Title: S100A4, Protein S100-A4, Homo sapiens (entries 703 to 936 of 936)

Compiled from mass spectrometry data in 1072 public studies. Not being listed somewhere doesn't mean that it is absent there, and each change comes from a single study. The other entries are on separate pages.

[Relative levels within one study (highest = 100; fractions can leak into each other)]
• foreskin fibroblasts 100, 2102Ep cells 13, embryonic stem cells 1
• MKN cells 100
• SK-N-AS cells 100, Jurkat cells 1, CAL-33 cells 1
• stromal vascular fraction 100, adipocytes 49, white adipose tissue 44
• HCT116 cells 100, U2OS cells 7, HEK293T cells 6, RPE1 cells 4
• HuH-6 cells 100, HuH-1 cells 19, SNU-387 cells 12, PH5CH hepatocytes 9, down to Hep3B cells 1
• SK-MEL-2 cells 100, NCI-H1975 cells 91, A431 cells 7, Jurkat cells 4, down to K562 cells 2
• pancreatic cancer cell lines culture medium 100, colorectal cancer cell lines culture medium 58, cancer-associated fibroblasts culture medium 51, lung cancer cell lines culture medium 25
• HPAC cells 100, AsPC-1 cells 67, SW1990 cells 65, MIA PaCa-2 cells 19, down to Panc 10.05 cells 1
• A549 cells 100, U2OS cells 1, RKO cells 1, LNCaP cells 1, down to HEK293 cells 1
• Huh-6 cells 100, HuH-1 cells 19, SNU-387 cells 12, PH5CH cells 9, down to Hep3B cells 1
• NCI-H1437 cells culture medium 100, NCI-H23 cells culture medium 10
• PANC-1 cells 100, PANC-1 and stellate cell co-culture 88, pancreatic stellate cells 45
• KURAMOCHI cells 100, SK-OV-3 cells 46, IGROV1 cells 38, OVSAHO cells 26, down to NIH:OVCAR-3 cells 2
• red blood cells 100, reticulocytes 57, bone marrow reticulocytes 20
• gastric tumor tissue immune cells 100, gastric tumor stroma 97, gastric tumor tissue 31
• NOMO-1 cells 100, MOLM-16 cells 30, K562 cells 1
• MDA-MB-231 cells 100, MCF10A cells 12, BT-549 cells 1
• fractions of aorta: whole extract 100, anion exchange late peak 60, heparin cation exchange peak 32
• fractions of MDA-MB-231 cells: large extracellular vesicles 100, blebbisomes 69, motile vesicles 34, small extracellular vesicles 26

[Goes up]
• human A375 melanoma cells | vemurafenib (24 h) vs untreated | 1.7-fold (n=3)
• human A549 lung adenocarcinoma cells | bleomycin (60 ug/mL, 72 h) vs DMSO control | 1.9-fold (n=5)
• human A549-ACE2 cells | SARS-CoV-2 infection (24 h) vs mock | 1.8-fold (n=4)
• albumin-depleted amniotic fluid from pregnant women | about 26 weeks vs about 20 weeks of gestation | 1.3-fold (n=7)
• albumin-depleted amniotic fluid from pregnant women | about 31-33 weeks vs about 20 weeks of gestation | 1.7-fold (n=7)
• extracellular vesicles isolated from human amniotic fluid | term vs second trimester gestation | 7.1-fold (n=6)
• human ASC/TERT1 adipose-derived mesenchymal stem cells carrying an empty vector | osteogenic induction for 14 days vs growth medium (day 0), mock control cells | 2.1-fold (n=3)
• human ASC/TERT1 adipose-derived mesenchymal stem cells carrying a control shRNA vector | osteogenic induction for 14 days vs growth medium (day 0), control shRNA cells | 2.6-fold (n=3)
• primary human brain astrocytes cultured from healthy cortical tissue | SARS-CoV-2 infection vs mock | 2.8-fold (n=3)
• primary human brain astrocytes cultured from healthy cortical tissue | HIV-1 and SARS-CoV-2 co-infection vs mock | 2.5-fold (n=3)
• fresh-frozen tumour tissue from patients with liver or bile duct cancers | perihilar cholangiocarcinoma vs intrahepatic cholangiocarcinoma on normal liver | 9.5-fold (n=5)
• chromatin fraction of human BLaER1 cells | 24 h after induction vs uninduced, both DMSO vehicle | 2.5-fold (n=3)
• high-abundance-protein-depleted serum from adult humans | COVID-19 patients vs healthy controls | 1.4-fold (n=7)
• serum of patients undergoing elective major surgery | end of surgery vs before surgery | 2.4-fold (n=20)
• human Calu-3 cells | SARS-CoV-2 infection (24 h) vs mock | 1.4-fold (n=3)
• engineered cardiac microtissues from human embryonic stem cell-derived cardiomyocytes and fibroblasts | hESC-macrophage engraftment vs no macrophages, day 3 | 1.8-fold (n=7)
• chondrocytes freshly isolated from knee cartilage of people with osteoarthritis | high-grade (degraded) vs low-grade (intact) cartilage from the same patients | 1.6-fold (n=68)
• chronically stimulated human primary CD8+ T cells expanded in culture | TWS119 (7 µmol/L) vs DMSO | 5.1-fold (n=3)
• cerebrospinal fluid from human patients | subarachnoid hemorrhage vs control | 2.4-fold (n=4)
• choroid plexus organoids grown from a human stem cell line | 1% O2 for 24 h then 24 h normoxia vs healthy normoxia | 1.9-fold (n=9)
• human cultured cell line | 17-AAG vs DMSO, in CHIP knockout cells | 3.1-fold (n=3)
• human Daoy medulloblastoma cells | LIN28B siRNA vs non-targeting control siRNA | 1.6-fold (n=3)
• esophageal biopsies from people | active eosinophilic esophagitis vs controls without active disease | 1.6-fold (n=15)
• esophageal epithelial biopsies from adults | eosinophilic esophagitis vs healthy control | 2-fold (n=10)
• human EW-7 Ewing sarcoma cells with doxycycline-inducible EWSR1-FLI1 shRNA | doxycycline-induced EWSR1-FLI1 knockdown vs untreated | 2.9-fold (n=3)
• frontal cortex tissue homogenates from human donors | cerebral amyloid angiopathy vs non-demented controls (Braak 0-3) | 1.6-fold (n=5)
• human HCT116 colorectal cancer cells | miR-497-5p mimic vs negative control mimic | 1.5-fold (n=3)
• human HL-60 clone 15 cells | sodium butyrate (0.5 mM, 5 days) vs undifferentiated | 1.6-fold (n=4)
• human HL-60 clone 15 cells | sodium butyrate plus IL-5 (5 days) vs undifferentiated | 1.7-fold (n=4)
• human HT29 colorectal cancer cells | PHD2 and GSTP1 double knockout vs control | 2.2-fold (n=3)
• human Huh7 cells | 10 µM DUBTAC A1 (48 h) vs DMSO | 2.1-fold (n=3)
• human imBMEP-A immortalized bone marrow erythroid progenitor cells | day 7 vs day 0 of differentiation | 1.6-fold (n=8)
• induced hepatocytes differentiated from human iPSCs in culture vs human induced pluripotent stem cells | induced hepatocytes vs iPSCs, both control | 6.5-fold (n=5)
• human K029A melanoma cells | pitavastatin (24 h) vs DMSO, in BRAF-inhibitor resistant cells | 1.3-fold (n=3)
• human K029A melanoma cells | chronic BRAF-inhibitor resistant vs parental, both DMSO-treated | 8.8-fold (n=3)
• formalin-fixed paraffin-embedded kidney transplant biopsies from patients | polyomavirus BK nephropathy vs stable graft function control | quantified only in BK nephropathy (n=5, technical repeats)
• immortalized human KM155C25 skeletal muscle satellite cells | differentiation day 2 (48 h) vs proliferating myoblasts (day -1) | 1.3-fold (n=3)
• formalin-fixed paraffin-embedded liver tissue from patients with hepatocellular carcinoma | lymphocyte-rich hepatocellular carcinoma vs adjacent normal tissue | 2.6-fold (n=13)
• RIPA-soluble protein fraction of human liver tissue | severe alcohol-related hepatitis vs healthy liver | 3.1-fold (n=11)
• RIPA-soluble protein fraction of human liver tissue | severe alcohol-related hepatitis vs alcohol-related cirrhosis | 2.1-fold (n=12)
• liver biopsies from adults | NASH vs healthy liver | quantified only in NASH (n=4)
• human MCF10A cells | TGF-β1 (10 days) vs untreated | 1.4-fold (n=2)
• human MCF-7 breast cancer cells | FGF2 (24 h) vs control | 3.8-fold (n=3)
• human MCF-7 breast cancer cells | FGF4 (24 h) vs control | 2.7-fold (n=3)
• human MDA-MB-231 breast cancer cells | CD44 siRNA knockdown vs control | 1.4-fold (n=3)
• human MDA-MB-231 breast cancer cells | palbociclib (7 days) vs DMSO, in serum-containing medium | 1.9-fold (n=2)
• human MDA-MB-231 breast cancer cells | palbociclib (7 days) vs DMSO, serum-free medium for the last 24 h | 1.4-fold (n=3)
• serum-free culture medium of human MDA-MB-231 breast cancer cells | palbociclib (7 days) vs DMSO | 1.3-fold (n=3)
• human MDA-MB-231 breast cancer cells vs human MCF-10A breast epithelial cells | MDA-MB-231 triple-negative breast cancer cells vs non-tumorigenic MCF-10A cells | 8-fold (n=9)
• human MEG-01 megakaryoblastic cells | wild-type FLI1 overexpression vs empty vector | 1.8-fold (n=4)
• WHO grade I meningioma tumour tissue from patients | formalin-fixed paraffin-embedded vs fresh frozen preservation | 3-fold (n=8)
• human MIA PaCa-2 pancreatic cancer cells | JPH203 plus MK-2206 vs JPH203 alone | 1.3-fold (n=3)
• human MO3.13 oligodendroglial cell line | PMA (96 h) vs untreated | quantified only in PMA 96 h (n=3)
• primary human myotubes differentiated in culture from skeletal muscle myoblasts in serum-free medium | IGF1 supplementation vs none, day 10 of differentiation | 1.6-fold (n=4)
• human OVCAR-8 ovarian cancer cells | ATG9A knockout vs sgGAL4 control | 1.5-fold (n=3)
• human PANC-1 pancreatic cancer cells | RMC-7977 (168 h) vs DMSO | 2.5-fold (n=3)
• formalin-fixed paraffin-embedded pancreas tissue from people | pancreatoblastoma vs normal | 1.5-fold (n=9)
• formalin-fixed paraffin-embedded pancreas tissue from people | pancreatic ductal adenocarcinoma vs normal | 5.5-fold (n=9)
• pancreatic cells differentiated in vitro from human embryonic stem cell line HUES8 | day 59 duct-like organoids vs day 13 pancreatic progenitors | 55-fold (n=3)
• human PC3 prostate cancer cells vs human RWPE-1 benign prostate epithelial cells | PC3 prostate cancer cells vs benign RWPE-1 cells, both in MEM | 3-fold (n=3)
• human RD embryonal rhabdomyosarcoma cells | STAU1 knockdown vs control | 3.6-fold (n=3)
• human erythrocytes isolated from peripheral blood vs human circulating reticulocytes isolated from peripheral blood | erythrocytes vs circulating reticulocytes | 1.8-fold (n=4)
• human induced pluripotent stem cell-derived retinal pigment epithelium monolayers | 12 h after enzymatic dissociation vs undissociated monolayer | 1.3-fold (n=3)
• human induced pluripotent stem cell-derived retinal pigment epithelium monolayers | 48 h after enzymatic dissociation vs undissociated monolayer | 1.9-fold (n=3)
• human SEM B-cell acute lymphoblastic leukemia cells carrying an auxin-inducible degron on CTCF | CTCF degradation by IAA (48 h) vs untreated | 1.4-fold (n=3)
• pooled type II muscle fibers from skeletal muscle of men | 8 weeks of resistance training vs before training, type II fibers | 1.9-fold (n=12)
• pooled type II muscle fibers from skeletal muscle of women | 8 weeks of resistance training vs before training, type II fibers | 1.5-fold (n=12)
• human pluripotent stem cells differentiating into cerebral organoids | 4 days vs 0 min of differentiation | 1.4-fold (n=4)
• postoperative abdominal drain fluid from patients after pancreatic surgery | postoperative leakage vs no leakage, day 1 after surgery | 2.3-fold (n=14)
• postoperative abdominal drain fluid from patients after pancreatic surgery | postoperative leakage vs no leakage, day 3 after surgery | 5.6-fold (n=14)
• human SW1222 colorectal cancer cells | hypoxia vs normoxia, both at pH 7.4 | 2.9-fold (n=3)
• human THP-1 monocytic cells | 40 nM bis-HTE-dd-cGAMP for 18 h vs untreated | 1.8-fold (n=4)
• PMA-differentiated human THP-1 macrophages vs human THP-1 cells | PMA-differentiated M0 macrophages vs undifferentiated THP-1 monocytes | 1.5-fold (n=3)
• extracellular vesicles from human U266 multiple myeloma cells vs extracellular vesicles from human MM.1s multiple myeloma cells | U266 EVs vs MM.1s EVs | 4.6-fold (n=3)
• human U-2 OS osteosarcoma cells | 32 °C vs 37 °C in non-silencing control cells | 1.6-fold (n=4)
• urine of adult people | CKD stage 5 vs CKD stage 1 | 4-fold (n=9)
• tissue-engineered human veins | reconditioning with whole blood vs decellularized | 3.1-fold (n=15)
• human WPMY-1 prostate stromal cells | miR-141 overexpression vs scrambled control | 2.7-fold (n=3)

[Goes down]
• human 22Rv1 prostate cancer cells vs human RWPE-1 benign prostate epithelial cells | 22Rv1 prostate cancer cells vs benign RWPE-1 cells, both in MEM | quantified only in RWPE-1 MEM (n=3)
• BRAF-inhibitor-resistant human A375R melanoma cells selected with PLX4032 vs human A375 melanoma cells | BRAF-inhibitor-resistant A375R vs parental A375, both DMSO-treated | 2.6-fold (n=4)
• adrenal gland tissue from children | adrenocortical tumour vs normal adrenal tissue | 2-fold (n=32)
• aortic valve tissue from human patients | severe calcific aortic stenosis vs non-stenotic controls | 1.5-fold (n=9)
• primary B cells isolated from human peripheral blood and cultured | EBV infection (2 days) vs uninfected | 2.2-fold (n=3)
• primary B cells isolated from human peripheral blood and cultured | EBV infection (4 days) vs uninfected | 1.7-fold (n=3)
• primary B cells isolated from human peripheral blood and cultured | EBV infection (28 days) vs uninfected | 3.3-fold (n=3)
• sorted CD14++CD16- classical blood monocytes of adults | ARDS vs healthy control | 2.2-fold (n=4)
• serum from human adults depleted of abundant proteins | 4 months after COVID-19 vs acute phase | 2-fold (n=16)
• human bone marrow reticulocytes vs human circulating reticulocytes isolated from peripheral blood | bone marrow (immature) reticulocytes vs circulating reticulocytes | 2.6-fold (n=4)
• surgically resected breast tissue from patients with triple-negative breast cancer | triple-negative breast tumor vs matched adjacent non-tumor tissue | 2-fold (n=9)
• primary normal human bronchial epithelial cells (NHBE) grown in culture | DZNep vs vehicle, SARS-CoV infected | 1.9-fold (n=6)
• human BT474 breast cancer cells | 20 µM E2 vs untreated | 1.8-fold (n=4)
• human BT-549 breast cancer cells vs human MCF-10A breast epithelial cells | BT-549 triple-negative breast cancer cells vs non-tumorigenic MCF-10A cells | 110-fold (n=9)
• human pluripotent stem cell-derived cardiac organoids (DM-matured) with corrected DSP gene | INCB054329 vs vehicle in DSP-corrected organoids | 3.2-fold (n=4)
• primary chronic lymphocytic leukemia B cells from peripheral blood of patients, cultured ex vivo | 96 h after BCR stimulation vs before stimulation | 3-fold (n=6)
• extracellular vesicles isolated from the interstitium of human colon tissue | colon tumour vs non-tumour mucosa | 5-fold (n=10)
• formalin-fixed paraffin-embedded tissue from colorectal cancer patients | primary colorectal cancer tumour vs normal colon tissue | 1.8-fold (n=16)
• colon tissue from colorectal cancer patients | colorectal cancer tumor vs adjacent normal tissue | 1.9-fold (n=45)
• human H460 lung cancer cells | TM9SF2 knockdown vs non-targeting shRNA control | 2.8-fold (n=3)
• human HCC827 lung adenocarcinoma cells | gefitinib-resistant HCC827/GR vs parental HCC827 | 5.6-fold (n=3)
• human HCT116 colorectal cancer cells | BRG1 knockout after 8 months vs early time point | 3.5-fold (n=2)
• human HCT116 colorectal carcinoma cells | auranofin vs untreated control | 2-fold (n=3)
• 3D spheroids of primary human hepatocytes | serum-free substitute vs fetal bovine serum at seeding, 2 weeks culture | 5-fold (n=4)
• 3D spheroids of primary human hepatocytes | serum-free substitute vs fetal bovine serum at seeding, 3 weeks culture | 3.6-fold (n=4)
• human HFFF-TERT fibroblasts | MG132 (from 2 h after infection) vs no MG132, in vaccinia virus infection at 12 h | 1.4-fold (n=3)
• H9 human embryonic stem cells differentiating into induced neurons by NGN2 induction | day 1 vs day 0 of neuronal differentiation | 1.4-fold (n=2)
• H9 human embryonic stem cells differentiating into induced neurons by NGN2 induction | day 2 vs day 0 of neuronal differentiation | 1.8-fold (n=2)
• H9 human embryonic stem cells differentiating into induced neurons by NGN2 induction | day 4 vs day 0 of neuronal differentiation | 3.1-fold (n=2)
• H9 human embryonic stem cells differentiating into induced neurons by NGN2 induction | day 6 vs day 0 of neuronal differentiation | 6.7-fold (n=2); this study has 3 more such comparisons
• human induced pluripotent stem cells 201B7 vs human dermal fibroblasts HDF1388 in culture | iPSC 201B7 vs parental dermal fibroblasts | 310-fold (n=3)
• infrarenal abdominal aorta tissue from human adults | aneurysm tissue without thrombus vs control aorta | 2.9-fold (n=5)
• human induced pluripotent stem cells differentiated into keratinocytes in culture | passage 0 vs day 17 of differentiation | 5.2-fold (n=5)
• human JMSU1 bladder cancer cells | erdafitinib-resistant vs parental | quantified only in parental (n=3)
• human KM-12 colorectal cancer cells | 100 nM CG-428 (2 h) vs DMSO | 1.6-fold (n=3)
• human LNCaP prostate cancer cells vs human RWPE-1 benign prostate epithelial cells | LNCaP prostate cancer cells vs benign RWPE-1 cells, both in MEM | quantified only in RWPE-1 MEM (n=3)
• human LUHMES cells differentiated towards neurons in culture | day 15 of differentiation vs day 0, wild type | 9.9-fold (n=3)
• lung tissue of non-small cell lung cancer patients | lung tumor vs normal tumor-adjacent tissue | 2-fold (n=25)
• soluble protein fraction of human lung tissue | idiopathic pulmonary fibrosis vs non-ILD control | 2.1-fold (n=5)
• early-stage non-small cell lung cancer tumours | large cell neuroendocrine carcinoma vs adenocarcinoma | 1.4-fold (n=10)
• FACS-sorted green-labelled human M1B26 cells (transformed MCF10A derivative) vs FACS-sorted red-labelled human MCF10A breast epithelial cells | transformed M1B26 cells vs MCF10A cells | 3-fold (n=5)
• human MCF-7 breast cancer cells | human plasma-like medium vs conventional DMEM, both in 2D culture | 2.1-fold (n=4)
• human MCF7 breast cancer cells | long-term estrogen-deprived (LTED) vs parental, both serum-starved and unstimulated | 23-fold (n=3)
• human MCF7 breast cancer cells | long-term estrogen-deprived (LTED) cells in their own estrogen-free medium vs parental cells in normal medium | 20-fold (n=3)
• human MCF7 breast cancer cells | long-term estrogen deprivation vs parental regular medium | 11-fold (n=3)
• human MDA-MB-231 breast cancer cells | CX-5461 (18 h) vs untreated | 1.5-fold (n=5)
• human MDA-MB-231 breast cancer cells | BMH-21 (18 h) vs untreated | 1.8-fold (n=5)
• human MDA-MB-231 triple-negative breast cancer cells | TR-57 (150 nM, 48 h) vs DMSO vehicle | 2.1-fold (n=11)
• human MIA PaCa-2 pancreatic cancer cells | JPH203 vs untreated | 1.4-fold (n=3)
• surface proteins of human monocyte-derived macrophages differentiated in culture from CD14+ blood monocytes | interleukin-4 (M2a polarisation) vs M-CSF-only control | 1.9-fold (n=2)
• human NCI-H1944 lung adenocarcinoma cells | IFN-γ (48 h) vs no IFN-γ, both with negative control siRNA | 1.9-fold (n=3)
• human NCI-H1944 lung adenocarcinoma cells | IFN-γ (48 h) vs no IFN-γ, both with PTP4A1 siRNA | 1.5-fold (n=3)
• culture supernatant of human N/TERT keratinocytes grown on fibronectin | HPV8-E7 wild type vs empty vector | 2-fold (n=6)
• human OE33 oesophageal adenocarcinoma cells | radioresistant OE33R vs parental radiosensitive OE33P | 1.7-fold (n=4)
• prostate tissue from men after radical prostatectomy | prostate cancer (all five grades pooled) vs benign prostatic hyperplasia | 6.7-fold (n=5)
• human prostate cancer cell line clones edited with CRISPR-Cas9 | METTL1 knockout vs control | 13-fold (n=8)
• human ReNcell neural stem cells differentiated into neurons | day 8 vs day 0 of neuronal induction, 2D culture | 1.8-fold (n=2)
• human ReNcell neural stem cells differentiated into neurons | day 18 vs day 0 of neuronal induction, 2D culture | 5.6-fold (n=2)
• human ReNcell neural stem cells differentiated into neurons | day 3 vs day 0 of neuronal induction, 3D culture | 1.6-fold (n=2)
• human ReNcell neural stem cells differentiated into neurons | day 8 vs day 0 of neuronal induction, 3D culture | 3.5-fold (n=2)
• human ReNcell neural stem cells differentiated into neurons | day 18 vs day 0 of neuronal induction, 3D culture | 4.1-fold (n=2)
• in vitro differentiated human SGBS adipocytes | rosiglitazone vs DMSO (8 days) | 2.8-fold (n=3)
• in vitro differentiated human SGBS adipocytes | 10 µM TBBPA vs DMSO (8 days) | 3.7-fold (n=4)
• in vitro differentiated human SGBS adipocytes | 10 µM TBBPS vs DMSO (8 days) | 1.6-fold (n=4)
• in vitro differentiated human SGBS adipocytes | 10 µM TCBPA vs DMSO (8 days) | 3.8-fold (n=4)
• human SH-SY5Y neuroblastoma cells | differentiated vs undifferentiated, wild type | quantified only in Undiff WT (n=3)
• human SH-SY5Y neuroblastoma cells | retinoic acid in 10% FBS for 6 days vs undifferentiated | 9.2-fold (n=3)
• human SH-SY5Y neuroblastoma cells | retinoic acid then retinoic acid plus TPA in 10% FBS for 6 days vs undifferentiated | 3.8-fold (n=3)
• human SH-SY5Y neuroblastoma cells | retinoic acid in 3% FBS for 6 days vs undifferentiated | 9.2-fold (n=3)
• human SH-SY5Y neuroblastoma cells | retinoic acid then retinoic acid plus TPA in 3% FBS for 6 days vs undifferentiated | 4.2-fold (n=3)
• human SH-SY5Y neuroblastoma cells | differentiation for 10 days vs undifferentiated, wild type | 1.7-fold (n=3)
• human SK-N-BE2 neuroblastoma cells expressing Cas9 | MPP8 knockout vs non-targeting control | 1.6-fold (n=3)
• human SKOV3-IP1 ovarian cancer cells | 500 nM decitabine vs untreated | 1.7-fold (n=3)
• formalin-fixed paraffin-embedded soft tissue sarcoma tumours from patients | synovial sarcoma vs undifferentiated pleomorphic sarcoma | 5.6-fold (n=8)
• human SUM159 breast cancer cells | MZ1-resistant vs parental | 2.5-fold (n=4)
• human SW1222 colorectal cancer cells | acidic pH 6.4 vs pH 7.4, both in hypoxia | 1.8-fold (n=3)
• in vitro stimulated primary human T cells | chronic vs acute stimulation at day 8 | 3.7-fold (n=3)
• human T47D breast cancer cells | FGF10 for 72 h vs untreated, wild type | 1.6-fold (n=3)
• tear fluid collected on Schirmer strips from human adults | Sjögren's syndrome dry eye vs healthy subjects | 5.5-fold (n=6)
• serum-free conditioned medium from PMA-differentiated human THP-1 macrophages | M1 polarisation (IFN-γ and LPS) vs unpolarised M0 | 2.7-fold (n=3)
• human U-2 OS osteosarcoma cells | CPSF6 knockdown vs non-silencing control, both at 32 °C | 2.5-fold (n=4)
• human U-2 OS osteosarcoma cells | CPSF6 knockdown vs non-silencing control, both at 39 °C | quantified only in control 39 °C (n=4)
• human VL-17A cells (HepG2 derivative overexpressing alcohol dehydrogenase and CYP2E1) | 100 mM ethanol for 48 h vs untreated | 1.9-fold (n=5)

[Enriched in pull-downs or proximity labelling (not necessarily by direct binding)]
• anti-HA pull-downs from human A549 cells constitutively expressing HA-tagged proteins | HA-ATL3 pull-down vs HA tag alone, mock-infected | quantified only in ATL3 mock (n=4)
• anti-HA pull-downs from human A549 cells constitutively expressing HA-tagged proteins | HA-ATL3 pull-down vs HA tag alone, dengue virus 2 infected | 3.5-fold (n=4)
• anti-V5 pull-downs from human A549 cells expressing doxycycline-induced V5-tagged proteins | V5-LAP3 pull-down vs V5-EGFP pull-down, both after IFNα | quantified only in LAP3 IFN (n=3)
• RNA pull-downs from nuclear extract of human cultured cells | modified AMANZI A RNA pull-down vs sense control RNA pull-down | quantified only in AMANZI A modified (n=3)
• RNA pull-downs from nuclear extract of human cultured cells | unmodified AMANZI A RNA pull-down vs sense control RNA pull-down | quantified only in AMANZI A unmodified (n=3)
• lncRNA RAP-MS pull-downs from human foreskin fibroblasts lytically infected with HCMV Toledo | RNA4.9 sense probe vs antisense probe | quantified only in RNA4.9 sense (n=2)
• streptavidin pull-downs from human HCT116 cells | RPN11-tag pull-down vs untagged wild-type control, both crosslinked | 3.7-fold (n=2)
• streptavidin pull-downs from human HCT116 cells | RPN11-biotin pull-down vs untagged wild-type control, not crosslinked | 4.6-fold (n=2)
• pull-downs of SFB-tagged proteins from human HEK293T cells | SFB-FAM134B pull-down vs SFB-empty pull-down, both with non-targeting siRNA | 2.7-fold (n=3)
• anti-V5 pull-downs from human OVCAR5 ovarian cancer cells | V5-CT45 pull-down vs V5 alone | 5.4-fold (n=3)
• anti-FLAG pull-downs from human SW620 colon cancer cells | Flag-Tet2CD pull-down vs empty vector pull-down | 15-fold (n=3, technical repeats)
• anti-Flag pull-downs from human SW620 colorectal cancer cells | SLAP-Flag pull-down vs control pull-down | 3.6-fold (n=3)

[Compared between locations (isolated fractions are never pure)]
• Homo sapiens | embryonal carcinoma cells vs foreskin fibroblasts | 7.2-fold lower (n=3)
• Homo sapiens extracellular vesicles | adipocyte-fraction EVs vs stromal vascular fraction EVs | 4-fold lower (n=11)
• Homo sapiens | primary adipocytes vs stromal vascular fraction | 2.1-fold lower (n=7)
• guanidine-HCl extracts of thoracic aortic aneurysm tissue from patients | anion exchange late peak vs protein extract | 1.7-fold lower (n=3)
• guanidine-HCl extracts of thoracic aortic aneurysm tissue from patients | heparin cation exchange peak vs protein extract | 2.7-fold lower (n=4)
• FACS-sorted T cell populations from peripheral blood of healthy adult volunteers | MAIT cells vs non-MAIT CD3+ T cells | 2.8-fold higher (n=3)
• Homo sapiens CD4+ T cells | nucleus vs cytosol, resting cells | 4.9-fold lower (n=3)
• Homo sapiens CD4+ T cells | membrane/organelle fraction vs cytosol, resting cells | 4.2-fold lower (n=3)
• Homo sapiens | CD8+ T cells vs B cells | 7.1-fold higher (n=4)
• cortical brain tissue of healthy adult humans | isolated cerebral vessels vs bulk cortical tissue | 9.2-fold higher (n=4)
• Homo sapiens | cultured fibroblasts vs cultured keratinocytes | 110-fold higher (n=5)
• Homo sapiens | embryonic stem cells vs foreskin fibroblasts | 310-fold lower (n=3)
• laser-capture microdissected formalin-fixed lung tissue from humans | epithelium overlying fibroblastic foci vs IPF alveoli | 2-fold lower (n=11)
• laser-microdissected epithelial cells from human fallopian tube lesions and high-grade serous carcinoma | FOXJ1-positive vs FOXJ1-negative epithelium | 3-fold lower (n=25)
• Homo sapiens | fibroblasts vs iPSCs | 15-fold higher (n=3)
• Homo sapiens | foreskin fibroblasts vs H9 embryonic stem cells | 5.8-fold higher (n=3)
• Homo sapiens | foreskin fibroblasts vs HS980 embryonic stem cells | 6.7-fold higher (n=3)
• Homo sapiens foreskin fibroblasts | nuclear vs cytoplasmic fraction, mock-infected | 23-fold lower (n=3)
• Homo sapiens | tumor cell regions vs cancer-associated fibroblast regions | 3-fold lower (n=3)
• Homo sapiens | HCT116 vs HCT15 cells, both with BSA vehicle | quantified only in HCT116 BSA (n=6)
• Homo sapiens | HepG2 cells vs PH5CH hepatocytes | 11-fold lower (n=3)
• Homo sapiens | HLE cells vs PH5CH hepatocytes | 4.4-fold lower (n=3)
• Homo sapiens | HT-29 cells vs iPSCs | 28-fold higher (n=3)
• Homo sapiens | KURAMOCHI vs OVSAHO cells | 3.8-fold higher (n=6)
• Homo sapiens | KURAMOCHI vs NIHOVCAR3 cells | 47-fold higher (n=6)
• Homo sapiens | KURAMOCHI vs CAOV3 cells | 31-fold higher (n=6)
• Homo sapiens | monocytes vs CD8+ T cells | 2.3-fold higher (n=4)
• Homo sapiens | islets vs exocrine tissue, non-pregnant | 2.4-fold lower (n=6)
• Homo sapiens | stroma vs tumor epithelium | 2.2-fold higher (n=15)
• Homo sapiens | regulatory T cells vs conventional CD4+ T cells | 3.2-fold higher (n=3)
• Homo sapiens skeletal muscle fibers | fast-twitch vs slow-twitch fibers, before training | 2.1-fold higher (n=5)
• human SW480 colorectal cancer cells | small extracellular vesicles vs cell lysate | 1.9-fold higher (n=3)
• human SW480 colorectal cancer cells | large extracellular vesicles vs cell lysate | 2-fold higher (n=3)
• human SW620 colorectal cancer cells | small extracellular vesicles vs cell lysate | 3.5-fold higher (n=3)
• human SW620 colorectal cancer cells | large extracellular vesicles vs cell lysate | 3.1-fold higher (n=3)
• human SW620 colorectal cancer cells | small membrane-bound remnants vs cell lysate | 2.7-fold higher (n=3)
• Homo sapiens | fibroblast-like synoviocytes vs mesenchymal stromal cells | 19-fold higher (n=5)
• Homo sapiens | synovial fluid vs blood plasma | 7.3-fold higher (n=9)
• Homo sapiens | U-937 cells vs Jurkat cells | 18-fold higher (n=3, technical repeats)
• Homo sapiens | visceral vs subcutaneous adipose tissue | 1.8-fold lower (n=32)
• Homo sapiens | whole adipose tissue vs stromal vascular fraction | 2.1-fold lower (n=7)